HYI (Hydroxypyruvate isomerase (putative)) in Felis catus

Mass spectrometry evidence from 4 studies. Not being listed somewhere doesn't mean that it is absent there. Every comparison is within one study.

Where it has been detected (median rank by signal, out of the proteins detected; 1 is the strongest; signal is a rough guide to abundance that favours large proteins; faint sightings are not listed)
connective tissue  #310 of 1800 (1 study)
renal cortex  #640 of 2600 (1 study)
renal medulla  #700 of 2400 (1 study)
oocytes  #810 of 3200 (1 study)
brain  #720 of 1300 (1 study)